MORF4 family-associated protein 1 (MRFAP1), Homo sapiens (entries 1 to 157 of 314)

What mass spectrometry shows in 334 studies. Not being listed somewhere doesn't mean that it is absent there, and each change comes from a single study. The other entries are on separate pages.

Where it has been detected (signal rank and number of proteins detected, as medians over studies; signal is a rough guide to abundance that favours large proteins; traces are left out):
SK-N-BE(2)-C cells | no. 760 of 4700 (1 study)
OCI cells | no. 700 of 2900 (1 study)
BE(2)-C cells | no. 920 of 3500 (1 study)
NT2 cells | no. 1300 of 6100 (2 studies, 830 to 1900)
HPB-ALL cells | no. 980 of 3200 (1 study)
NT2-D1 cells | no. 1300 of 4800 (1 study)
Flp-In 293 cells | no. 1800 of 7700 (1 study)
HCC1937 cells | no. 1500 of 4100 (1 study)
Huh-7 Lunet cells | no. 1300 of 2700 (1 study)
prostate cancer cells | no. 2400 of 9600 (1 study)
BT-20 cells | no. 1500 of 4000 (1 study)
HFFF-TERT fibroblasts (Homo sapiens with human cytomegalovirus) | no. 1900 of 5800 (1 study)
iPSC-derived cardiomyocytes | no. 2400 of 8600 (2 studies, 1400 to 3400)
22Rv1 cells | no. 1800 of 4900 (5 studies, 1200 to 3300)
MDA-MB-415 cells | no. 1700 of 4000 (1 study)
BEAS-2B cells | no. 1900 of 5100 (2 studies, 800 to 3000)
induced pluripotent stem cells | no. 2400 of 7800 (9 studies, middle half 2100 to 3700)
stem cell-derived islets | no. 1900 of 4700 (1 study)
Huh7 xenograft tumor (Homo sapiens with Mus musculus) | no. 1900 of 4400 (1 study)
lymphoma cell lines | no. 2800 of 9100 (1 study)
HMC3 cells | no. 2600 of 8100 (2 studies, 2600 to 2700)
MD55A3 cells | no. 2600 of 7700 (1 study)
AC16 cells | no. 2400 of 6500 (2 studies, 2100 to 2800)
CD4+ T cells | no. 2700 of 7700 (1 study)
T24 cells | no. 2400 of 6100 (2 studies, 420 to 4400)
EBC-1 cells | no. 2600 of 7100 (1 study)
A549-ACE2 cells | no. 2300 of 5400 (2 studies, 2200 to 2400)
iPSC-derived cardiomyocyte differentiation culture | no. 2100 of 4400 (1 study)
DLD-1 cells | no. 3200 of 8900 (3 studies, 2100 to 5600)
BeWo b30 cells | no. 2100 of 4000 (1 study)
HEK293 Flp-In cells | no. 3100 of 8400 (1 study)
OVCAR-3 cells | no. 2700 of 6000 (2 studies, 980 to 4400)
CCRF-CEM cells | no. 2100 of 3600 (1 study)
EGI-1 cells | no. 2700 of 5800 (1 study)
HSB-2 cells | no. 2000 of 3300 (1 study)
HSC-6 cells | no. 2000 of 3200 (1 study)
QBI-293 cells | no. 3000 of 7000 (1 study)
HEK293T cells | no. 2800 of 6200 (23 studies, middle half 1500 to 3500)
fibroblasts | no. 3100 of 7600 (1 study)
HEK293 cells | no. 3000 of 6800 (30 studies, middle half 2100 to 3800)
Ramos cells | no. 2400 of 4500 (3 studies, 2300 to 3800)
Kasumi-1 cells | no. 2500 of 4500 (1 study)
Jurkat cells | no. 2900 of 6500 (13 studies, middle half 2100 to 3200)
HepG2 cells | no. 3300 of 8000 (6 studies, 2200 to 5400)
colon cancer cells | no. 2900 of 6100 (1 study)
MOLT-16 cells | no. 2100 of 3400 (1 study)
U2OS cells | no. 3200 of 7600 (7 studies, 2300 to 5300)
pluripotent stem cells | no. 2800 of 5600 (1 study)
MCF-7 cells | no. 3000 of 6400 (16 studies, middle half 2500 to 3800)
A431/CCKBR cells | no. 2200 of 3500 (1 study)
ALL-SIL cells | no. 2200 of 3300 (1 study)
LNCaP cells | no. 3600 of 8800 (1 study)
MelJuSo cells | no. 3100 of 6700 (1 study)
UM-UC-3 cells | no. 2700 of 5200 (1 study)
VL-17A cells | no. 3000 of 6100 (1 study)
SCC-25 cells | no. 2200 of 3300 (1 study)
Merkel cell carcinoma xenograft tumor (Homo sapiens with Mus musculus) | no. 4000 of 11000 (1 study)
KM12 cells | no. 3200 of 6700 (1 study)
tumor pericytes | no. 2900 of 5600 (1 study)
T47D cells | no. 3000 of 5900 (3 studies, 1100 to 3700)
A549-ACE2 cells (Homo sapiens with Severe acute respiratory syndrome-related coronavirus) | no. 3000 of 5700 (1 study)
T-REx-293 cells | no. 3300 of 7100 (2 studies, 3200 to 3400)
A549-ACE2 cells (Homo sapiens with Severe acute respiratory syndrome coronavirus 2) | no. 2900 of 5400 (2 studies, 2800 to 3000)
ChiPS4 cells | no. 2500 of 3900 (1 study)
OCI-AML3 cells | no. 2600 of 4200 (2 studies, 2500 to 2700)
HEL cells | no. 3000 of 5500 (1 study)
HCT116 cells | no. 3100 of 5800 (19 studies, middle half 2000 to 3500)
A549 cells | no. 3600 of 8000 (9 studies, middle half 2800 to 4300)
K562 cells | no. 3400 of 6900 (6 studies, 1200 to 4400)
iPSC-derived dopaminergic neurons | no. 3800 of 8800 (1 study)
Panc-1 cells | no. 3600 of 7800 (3 studies, 3200 to 5300)
iPSC-derived podocytes | no. 2400 of 3400 (1 study)
SK-MEL-2 cells | no. 3300 of 6600 (1 study)
MDA-MB-231 cells | no. 3300 of 6400 (7 studies, 1800 to 4400)
HAP1 cells | no. 3500 of 7100 (8 studies, middle half 2400 to 4500)
THP-1 cells | no. 3300 of 6100 (4 studies, 2200 to 4100)
LOUCY cells | no. 2500 of 3600 (1 study)
HT-29 cells | no. 3900 of 8300 (4 studies, 2300 to 6200)
GP2d cells | no. 3400 of 6200 (1 study)
U-937 cells | no. 3000 of 4800 (2 studies, 2200 to 3800)
SK-N-BE(2) cells | no. 3600 of 6800 (2 studies, 3400 to 3700)
PC-3 cells | no. 3800 of 7600 (3 studies, 3700 to 5000)
embryonic stem cells | no. 3900 of 8100 (4 studies, 2200 to 5600)
MCF10A cells | no. 4000 of 8400 (2 studies, 3600 to 4500)
Ewing sarcoma xenograft tumors (Homo sapiens with Mus musculus) | no. 3300 of 5600 (1 study)
SK-MEL-147 cells | no. 4000 of 8000 (1 study)
HT-1080 cells | no. 4000 of 8200 (3 studies, 2300 to 5400)
A375 cells | no. 3700 of 6800 (5 studies, 1600 to 5600)
HUVEC-CS cells | no. 3400 of 5900 (1 study)
glioblastoma cells | no. 4200 of 8700 (2 studies, 4100 to 4300)
1321N1 cells | no. 4700 of 11000 (1 study)
hTERT RPE-1 cells | no. 3500 of 6100 (2 studies, 2600 to 4500)
HaCaT cells | no. 4300 of 9000 (2 studies, 4000 to 4600)
BJ-5ta cells | no. 3600 of 6400 (1 study)
BLM cells | no. 4000 of 7700 (1 study)
NCI-H2030 cells | no. 4100 of 7900 (1 study)
skin organoid epidermis | no. 3900 of 7100 (1 study)
NCI-H660 cells | no. 4500 of 9500 (1 study)
MDA-MB-468 cells | no. 4900 of 11000 (1 study)
Burkitt lymphoma tumor | no. 3300 of 4900 (1 study)
HUVEC | no. 4500 of 8900 (2 studies, 3800 to 5100)
A431 cells | no. 3700 of 6200 (2 studies, 2700 to 4800)
luminal progenitor cells | no. 3600 of 5800 (1 study)
SH-SY5Y cells | no. 4400 of 8400 (4 studies, 3700 to 5300)
KYSE-270 cells | no. 4400 of 8300 (1 study)
HPNE cells | no. 3400 of 4900 (1 study)
MV4-11 cells | no. 4400 of 8100 (2 studies, 4000 to 4700)
aortic endothelial cells | no. 4500 of 8600 (1 study)
293T cells | no. 4300 of 7600 (1 study)
PLB-985 cells | no. 3800 of 5900 (1 study)
peripheral blood AML blasts | no. 3700 of 5500 (1 study)
Mast97 cells | no. 4600 of 8700 (1 study)
umbilical vein endothelial cells | no. 4000 of 6700 (1 study)
293T cells (Homo sapiens with Severe acute respiratory syndrome coronavirus 2) | no. 4300 of 7600 (1 study)
SW620 cells | no. 4200 of 7000 (2 studies, 3700 to 4600)
Huh7 cells (Homo sapiens with Severe acute respiratory syndrome coronavirus 2) | no. 4300 of 7600 (1 study)
MIA PaCa-2 cells | no. 3900 of 6100 (3 studies, 3400 to 4300)
NB4 cells | no. 3900 of 6000 (1 study)
peripheral blood leukemia cells | no. 3700 of 5500 (1 study)
T-ALL cells | no. 4400 of 7500 (1 study)
colon organoids | no. 4200 of 6800 (1 study)
LS180 cells | no. 5400 of 11000 (1 study)
SU.86.86 cells | no. 4600 of 7900 (1 study)
MM.1S cells | no. 4300 of 6900 (2 studies, 4200 to 4300)
cancer cell lines | no. 4300 of 6900 (2 studies, 4100 to 4500)
brain endothelial cells | no. 4800 of 8500 (1 study)
BT-549 cells | no. 4300 of 7000 (1 study)
SW480 cells | no. 4600 of 7900 (5 studies, 3400 to 5100)
MEG-01 cells | no. 4500 of 7300 (2 studies)
lung endothelial cells | no. 4800 of 8500 (1 study)
kidney endothelial cells | no. 4800 of 8500 (1 study)
leukemic stem/progenitor cells | no. 4700 of 7800 (1 study)
NCI-H1975 cells | no. 4700 of 7900 (1 study)
prostate cancer organoids | no. 4500 of 7100 (1 study)
OCI-AML2 cells | no. 4200 of 6100 (1 study)
Huh7 cells | no. 4600 of 7500 (8 studies, middle half 1600 to 4800)
A2780 cells | no. 4700 of 7600 (2 studies, 4400 to 5000)
GAMG cells | no. 4600 of 7400 (1 study)
melanoma cells | no. 4700 of 7400 (1 study)
endothelial colony forming cells | no. 4900 of 8300 (1 study)
OPM-2 cells | no. 5000 of 8100 (1 study)
blood outgrowth endothelial cells | no. 5100 of 8300 (1 study)
liver endothelial cells | no. 5100 of 8400 (1 study)
cardiac endothelial cells | no. 5200 of 8400 (1 study)
LPS141 cells | no. 4600 of 6600 (1 study)
OCI-Ly1 cells | no. 5100 of 7900 (1 study)
GSC456 glioblastoma stem cells | no. 4800 of 7000 (1 study)
iPSC-derived retinal pigment epithelium | no. 5000 of 7600 (1 study)
MEL202 R625G-DEG cells | no. 5100 of 7900 (1 study)
glioma stem cells | no. 5400 of 8500 (2 studies, 4700 to 6100)
LS1034 cells | no. 5200 of 7900 (1 study)
lentoid bodies | no. 5400 of 8700 (1 study)
HMy2.C1R cells | no. 5100 of 7700 (1 study)
TT cells | no. 5400 of 8100 (1 study)
induced neurons | no. 5600 of 8700 (2 studies, 5100 to 6100)
MAST109 cells | no. 5600 of 8700 (1 study)
mobilized peripheral blood CD34+ cells | no. 5500 of 8300 (1 study)